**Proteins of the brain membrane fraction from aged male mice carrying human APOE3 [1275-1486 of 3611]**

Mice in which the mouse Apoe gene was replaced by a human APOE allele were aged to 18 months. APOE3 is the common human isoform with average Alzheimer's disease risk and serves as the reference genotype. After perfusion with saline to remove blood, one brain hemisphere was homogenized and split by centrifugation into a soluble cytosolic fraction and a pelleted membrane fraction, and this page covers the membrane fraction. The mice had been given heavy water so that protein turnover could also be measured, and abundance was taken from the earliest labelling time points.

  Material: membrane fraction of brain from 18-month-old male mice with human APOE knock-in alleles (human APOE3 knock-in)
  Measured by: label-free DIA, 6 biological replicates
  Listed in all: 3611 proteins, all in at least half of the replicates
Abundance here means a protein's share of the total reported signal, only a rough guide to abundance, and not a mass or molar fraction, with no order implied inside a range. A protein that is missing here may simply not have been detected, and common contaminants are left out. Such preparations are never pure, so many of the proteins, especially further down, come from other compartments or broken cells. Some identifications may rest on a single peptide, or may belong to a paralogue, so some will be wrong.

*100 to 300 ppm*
  Hprt1 Hypoxanthine-guanine phosphoribosyltransferase [P00493]
  Lancl1 Glutathione S-transferase LANCL1 [O89112]
  Map2k1 Dual specificity mitogen-activated protein kinase kinase 1 [P31938]
  Nup98 Nuclear pore complex protein Nup98-Nup96 [Q6PFD9]
  Ola1 Obg-like ATPase 1 [Q9CZ30]
  Prrt3 Proline-rich transmembrane protein 3 [Q6PE13]
  Ptpa Serine/threonine-protein phosphatase 2A activator [P58389]
  Rps13 Small ribosomal subunit protein uS15 [P62301]
  Snrpb Small nuclear ribonucleoprotein-associated protein B [P27048]
  Tamm41 Phosphatidate cytidylyltransferase, mitochondrial [Q3TUH1]

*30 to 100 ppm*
  Aars1 Alanine--tRNA ligase, cytoplasmic [Q8BGQ7]
  Abcb7 Iron-sulfur clusters transporter ABCB7, mitochondrial [Q61102]
  Abhd16a Phosphatidylserine lipase ABHD16A [Q9Z1Q2]
  Ablim1 Actin-binding LIM protein 1 [Q8K4G5]
  Acsl3 Fatty acid CoA ligase Acsl3 [Q9CZW4]
  Adcy9 Adenylate cyclase type 9 [P51830]
  Ahsa1 Activator of 90 kDa heat shock protein ATPase homolog 1 [Q8BK64]
  Ajm1 Apical junction component 1 homolog [A2AJA9]
  Ak5 Adenylate kinase isoenzyme 5 [Q920P5]
  Akr1a1 Aldo-keto reductase family 1 member A1 [Q9JII6]
  Alg2 Alpha-1,3/1,6-mannosyltransferase ALG2 [Q9DBE8]
  Ap1m1 AP-1 complex subunit mu-1 [P35585]
  Ap3m2 AP-3 complex subunit mu-2 [Q8R2R9]
  Apool MICOS complex subunit Mic27 [Q78IK4]
  Arhgef12 Rho guanine nucleotide exchange factor 12 [Q8R4H2]
  Arl2 ADP-ribosylation factor-like protein 2 [Q9D0J4]
  Armc10 Armadillo repeat-containing protein 10 [Q9D0L7]
  Astn1 Astrotactin-1 [Q61137]
  Atat1 Alpha-tubulin N-acetyltransferase 1 [Q8K341]
  Atic Bifunctional purine biosynthesis protein ATIC [Q9CWJ9]
  Bcr Breakpoint cluster region protein [Q6PAJ1]
  Brsk1 Serine/threonine-protein kinase BRSK1 [Q5RJI5]
  C1qb Complement C1q subcomponent subunit B [P14106]
  C2cd2l Phospholipid transfer protein C2CD2L [Q80X80]
  Ca8 Carbonic anhydrase-related protein [P28651]
  Cab39 Calcium-binding protein 39 [Q06138]
  Cacna1e Voltage-dependent R-type calcium channel subunit alpha-1E [Q61290]
  Cacng2 Voltage-dependent calcium channel gamma-2 subunit [O88602]
  Camk4 Calcium/calmodulin-dependent protein kinase type IV [P08414]
  Cd9 CD9 antigen [P40240]
  Cd99l2 CD99 antigen-like protein 2 [Q8BIF0]
  Chl1 Neural cell adhesion molecule L1-like protein [P70232]
  Clu Clusterin [Q06890]
  Copb2 Coatomer subunit beta' [O55029]
  Cops5 COP9 signalosome complex subunit 5 [O35864]
  Cotl1 Coactosin-like protein [Q9CQI6]
  Ctnnd1 Catenin delta-1 [P30999]
  Cyb5r1 NADH-cytochrome b5 reductase 1 [Q9DB73]
  Dagla Diacylglycerol lipase-alpha [Q6WQJ1]
  Ddx1 ATP-dependent RNA helicase DDX1 [Q91VR5]
  Dek Protein DEK [Q7TNV0]
  Dhrs1 Dehydrogenase/reductase SDR family member 1 [Q99L04]
  Diras2 GTP-binding protein Di-Ras2 [Q5PR73]
  Dlgap1 Disks large-associated protein 1 [Q9D415]
  Dlgap3 Disks large-associated protein 3 [Q6PFD5]
  Dlgap4 Disks large-associated protein 4 [B1AZP2]
  Dnaja1 DnaJ homolog subfamily A member 1 [P63037]
  Dnaja3 DnaJ homolog subfamily A member 3, mitochondrial [Q99M87]
  Ehd4 EH domain-containing protein 4 [Q9EQP2]
  Entpd2 Ectonucleoside triphosphate diphosphohydrolase 2 [O55026]
  Epdr1 Mammalian ependymin-related protein 1 [Q99M71]
  Epn1 Epsin-1 [Q80VP1]
  Eprs1 Bifunctional glutamate/proline--tRNA ligase [Q8CGC7]
  Erc1 ELKS/Rab6-interacting/CAST family member 1 [Q99MI1]
  Exoc3 Exocyst complex component 3 [Q6KAR6]
  Faf2 FAS-associated factor 2 [Q3TDN2]
  Fam177a1 Protein FAM177A1 [Q8BR63]
  Fam241b Protein FAM241B [Q9D882]
  Farp1 FERM, ARHGEF and pleckstrin domain-containing protein 1 [F8VPU2]
  Fkbp8 Peptidyl-prolyl cis-trans isomerase FKBP8 [O35465]
  Flnb Filamin-B [Q80X90]
  Gabbr1 Gamma-aminobutyric acid type B receptor subunit 1 [Q9WV18]
  Gabrb3 Gamma-aminobutyric acid receptor subunit beta-3 [P63080]
  Gad1 Glutamate decarboxylase 1 [P48318]
  Glod4 Glyoxalase domain-containing protein 4 [Q9CPV4]
  Gnat2 Guanine nucleotide-binding protein G(t) subunit alpha-2 [P50149]
  Gng4 Guanine nucleotide-binding protein G(I)/G(S)/G(O) subunit gamma-4 [P50153]
  Grin2a Glutamate receptor ionotropic, NMDA 2A [P35436]
  Gsn Gelsolin [P13020]
  Hapln1 Hyaluronan and proteoglycan link protein 1 [Q9QUP5]
  Hint3 Adenosine 5'-monophosphoramidase HINT3 [Q9CPS6]
  Htra2 Serine protease HTRA2, mitochondrial [Q9JIY5]
  Hycc2 Hyccin 2 [Q8C729]
  Ide Insulin-degrading enzyme [Q9JHR7]
  Idh1 Isocitrate dehydrogenase [NADP] cytoplasmic [O88844]
  Il1r1 Interleukin-1 receptor type 1 [P13504]
  Isoc2a Isochorismatase domain-containing protein 2A [P85094]
  Ivd Isovaleryl-CoA dehydrogenase, mitochondrial [Q9JHI5]
  Kcnab1 Voltage-gated potassium channel subunit beta-1 [P63143]
  Kcnma1 Calcium-activated potassium channel subunit alpha-1 [Q08460]
  Klc1 Kinesin light chain 1 [O88447]
  Krt8 Keratin, type II cytoskeletal 8 [P11679]
  Lgi2 Leucine-rich repeat LGI family member 2 [Q8K4Z0]
  Llgl1 Lethal(2) giant larvae protein homolog 1 [Q80Y17]
  Lman1 Protein ERGIC-53 [Q9D0F3]
  Lpcat4 Lysophospholipid acyltransferase LPCAT4 [Q6NVG1]
  Lrpprc Leucine-rich PPR motif-containing protein, mitochondrial [Q6PB66]
  Lxn Latexin [P70202]
  Lynx1 Ly-6/neurotoxin-like protein 1 [P0DP60]
  Mapk10 Mitogen-activated protein kinase 10 [Q61831]
  Mark2 Serine/threonine-protein kinase MARK2 [Q05512]
  Mccc1 Methylcrotonoyl-CoA carboxylase subunit alpha, mitochondrial [Q99MR8]
  Me3 NADP-dependent malic enzyme, mitochondrial [Q8BMF3]
  Mlc1 Membrane protein MLC1 [Q8VHK5]
  Mlec Malectin [Q6ZQI3]
  Mob4 MOB-like protein phocein [Q6PEB6]
  Mpc1 Mitochondrial pyruvate carrier 1 [P63030]
  Mpv17 Mitochondrial inner membrane protein Mpv17 [P19258]
  Msn Moesin [P26041]
  mt-Nd2 NADH-ubiquinone oxidoreductase chain 2 [P03893]
  Mtfr1l Mitochondrial fission regulator 1-like [Q9CWE0]
  Mthfd1 C-1-tetrahydrofolate synthase, cytoplasmic [Q922D8]
  Myadm Myeloid-associated differentiation marker [O35682]
  Myh11 Myosin-11 [O08638]
  Myo6 Unconventional myosin-VI [Q64331]
  Nckipsd NCK-interacting protein with SH3 domain [Q9ESJ4]
  Nrcam Neuronal cell adhesion molecule [Q810U4]
  Nrn1 Neuritin [Q8CFV4]
  Nrxn1 Neurexin-1 [Q9CS84]
  Nsfl1c NSFL1 cofactor p47 [Q9CZ44]
  Ociad2 OCIA domain-containing protein 2 [Q9D8W7]
  Ogt UDP-N-acetylglucosamine--peptide N-acetylglucosaminyltransferase 110 kDa subunit [Q8CGY8]
  Omp Olfactory marker protein [Q64288]
  Osbpl8 Oxysterol-binding protein-related protein 8 [B9EJ86]
  Pabpn1 Polyadenylate-binding protein 2 [Q8CCS6]
  Pacsin2 Protein kinase C and casein kinase substrate in neurons protein 2 [Q9WVE8]
  Parl Presenilin-associated rhomboid-like protein, mitochondrial [Q5XJY4]
  Pde10a cAMP and cAMP-inhibited cGMP 3',5'-cyclic phosphodiesterase 10A [Q8CA95]
  Pde1b Dual specificity calcium/calmodulin-dependent 3',5'-cyclic nucleotide phosphodiesterase 1B [Q01065]
  Pdp1 [Pyruvate dehydrogenase [acetyl-transferring]]-phosphatase 1, mitochondrial [Q3UV70]
  Pgm2l1 Glucose 1,6-bisphosphate synthase [Q8CAA7]
  Pgp Glycerol-3-phosphate phosphatase [Q8CHP8]
  Pgrmc2 Membrane-associated progesterone receptor component 2 [Q80UU9]
  Phyhip Phytanoyl-CoA hydroxylase-interacting protein [Q8K0S0]
  Pip4k2a Phosphatidylinositol 5-phosphate 4-kinase type-2 alpha [O70172]
  Pitpnm3 Membrane-associated phosphatidylinositol transfer protein 3 [Q3UHE1]
  Ppa2 Inorganic pyrophosphatase 2, mitochondrial [Q91VM9]
  Ppif Peptidyl-prolyl cis-trans isomerase F, mitochondrial [Q99KR7]
  Ppm1h Protein phosphatase 1H [Q3UYC0]
  Ppp1cc Serine/threonine-protein phosphatase PP1-gamma catalytic subunit [P63087]
  Ppp1r21 Protein phosphatase 1 regulatory subunit 21 [Q3TDD9]
  Ppp2r5c Serine/threonine-protein phosphatase 2A 56 kDa regulatory subunit gamma isoform [Q60996]
  Prkar1b cAMP-dependent protein kinase type I-beta regulatory subunit [P12849]
  Prpsap2 Phosphoribosyl pyrophosphate synthase-associated protein 2 [Q8R574]
  Psma6 Proteasome subunit alpha type-6 [Q9QUM9]
  Psmb1 Proteasome subunit beta type-1 [O09061]
  Ptges2 Prostaglandin E synthase 2 [Q8BWM0]
  Ptprd Receptor-type tyrosine-protein phosphatase delta [Q64487]
  Pygl Glycogen phosphorylase, liver form [Q9ET01]
  Rab21 Ras-related protein Rab-21 [P35282]
  Rab3gap1 Rab3 GTPase-activating protein catalytic subunit [Q80UJ7]
  Rab4b Ras-related protein Rab-4B [Q91ZR1]
  Rab5b Ras-related protein Rab-5B [P61021]
  Rapgef2 Rap guanine nucleotide exchange factor 2 [Q8CHG7]
  Rpl15 Large ribosomal subunit protein eL15 [Q9CZM2]
  Rps12 Small ribosomal subunit protein eS12 [P63323]
  Rps23 Small ribosomal subunit protein uS12 [P62267]
  Rps27 Small ribosomal subunit protein eS27 [Q6ZWU9]
  Ryr2 Ryanodine receptor 2 [E9Q401]
  S1pr1 Sphingosine 1-phosphate receptor 1 [O08530]
  Scamp3 Secretory carrier-associated membrane protein 3 [O35609]
  Scamp4 Secretory carrier-associated membrane protein 4 [Q9JKV5]
  Scg2 Secretogranin-2 [Q03517]
  Scn1b Sodium channel regulatory subunit beta-1 [P97952]
  Scn2b Sodium channel regulatory subunit beta-2 [Q56A07]
  Sh3bgrl3 SH3 domain-binding glutamic acid-rich-like protein 3 [Q91VW3]
  Slc17a6 Vesicular glutamate transporter 2 [Q8BLE7]
  Slc25a25 Mitochondrial adenyl nucleotide antiporter SLC25A25 [A2ASZ8]
  Slc7a14 Solute carrier family 7 member 14 [Q8BXR1]
  Snd1 Staphylococcal nuclease domain-containing protein 1 [Q78PY7]
  Snph Syntaphilin [Q80U23]
  Snrnp200 U5 small nuclear ribonucleoprotein 200 kDa helicase [Q6P4T2]
  Snta1 Alpha-1-syntrophin [Q61234]
  Snu13 NHP2-like protein 1 [Q9D0T1]
  Snx27 Sorting nexin-27 [Q3UHD6]
  Srgap2 SLIT-ROBO Rho GTPase-activating protein 2 [Q91Z67]
  Srsf2 Serine/arginine-rich splicing factor 2 [Q62093]
  Srsf4 Serine/arginine-rich splicing factor 4 [Q8VE97]
  Ssb Lupus La protein homolog [P32067]
  Stim1 Stromal interaction molecule 1 [P70302]
  Stum Protein stum homolog [Q0VBF8]
  Stx6 Syntaxin-6 [Q9JKK1]
  Surf4 Surfeit locus protein 4 [Q64310]
  Synj2bp Synaptojanin-2-binding protein [Q9D6K5]
  Tbc1d10b TBC1 domain family member 10B [Q8BHL3]
  Tecpr1 Tectonin beta-propeller repeat-containing protein 1 [Q80VP0]
  Tf Serotransferrin [Q921I1]
  Timm29 Mitochondrial import inner membrane translocase subunit Tim29 [Q8BGX2]
  Tjp1 Tight junction protein 1 [P39447]
  Tlr13 Toll-like receptor 13 [Q6R5N8]
  Tmed10 Transmembrane emp24 domain-containing protein 10 [Q9D1D4]
  Tmed9 Transmembrane emp24 domain-containing protein 9 [Q99KF1]
  Tmem256 Transmembrane protein 256 [Q5F285]
  Tpd52 Tumor protein D52 [Q62393]
  Tpp1 Tripeptidyl-peptidase 1 [O89023]
  Tprg1l Tumor protein p63-regulated gene 1-like protein [Q9DBS2]
  Tpt1 Translationally-controlled tumor protein [P63028]
  Tra2b Transformer-2 protein homolog beta [P62996]
  Trim28 Transcription intermediary factor 1-beta [Q62318]
  Tsc2 Tuberin [Q61037]
  Txndc17 Thioredoxin domain-containing protein 17 [Q9CQM5]
  Txnl1 Thioredoxin-like protein 1 [Q8CDN6]
  Ube2o (E3-independent) E2 ubiquitin-conjugating enzyme UBE2O [Q6ZPJ3]
  Ubqln1 Ubiquilin-1 [Q8R317]
  Unc13a Protein unc-13 homolog A [Q4KUS2]
  Uqcr11 Cytochrome b-c1 complex subunit 10 [Q9CPX8]
  Vars1 Valine--tRNA ligase [Q9Z1Q9]
  Vps29 Vacuolar protein sorting-associated protein 29 [Q9QZ88]
  Vps51 Vacuolar protein sorting-associated protein 51 homolog [Q3UVL4]
  Wars1 Tryptophan--tRNA ligase, cytoplasmic [P32921]
  Wasf3 Actin-binding protein WASF3 [Q8VHI6]
  Yars1 Tyrosine--tRNA ligase, cytoplasmic [Q91WQ3]